Sodium/potassium-transporting ATPase subunit beta (ATP1B1), Gallus gallus

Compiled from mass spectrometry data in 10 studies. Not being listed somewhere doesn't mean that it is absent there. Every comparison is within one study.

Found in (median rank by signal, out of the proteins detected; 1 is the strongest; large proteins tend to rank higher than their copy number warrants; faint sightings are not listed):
brain  #140 of 6300 (1 study)
bursa of Fabricius (Gallus gallus with Reticuloendotheliosis virus)  #330 of 5600 (1 study)
egg vitelline membrane  #66 of 120 (1 study)
midbrain  #680 of 5800 (1 study)
liver  #1000 of 5300 (1 study)
DT40 cells  #1400 of 6100 (1 study)
breast muscle  #820 of 1300 (1 study)
chondrogenic micromass culture  #2000 of 5900 (1 study)

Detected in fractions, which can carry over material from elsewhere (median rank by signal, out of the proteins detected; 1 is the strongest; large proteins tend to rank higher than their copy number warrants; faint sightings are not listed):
pectoralis major muscle, sarcoplasmic reticulum  #69 of 1700 (1 study)

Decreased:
day 15 vs day 1 of chondrogenic culture, in chondrogenic micromass cultures from chicken embryonic limb bud chondroprogenitor cells: 3.7-fold (n=3)
day 6 vs day 1 of chondrogenic culture, in chondrogenic micromass cultures from chicken embryonic limb bud chondroprogenitor cells: 1.7-fold (n=3)

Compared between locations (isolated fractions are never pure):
migrasomes (collagen) vs cell body, in Gallus gallus embryo cells: 1.5-fold higher (n=3)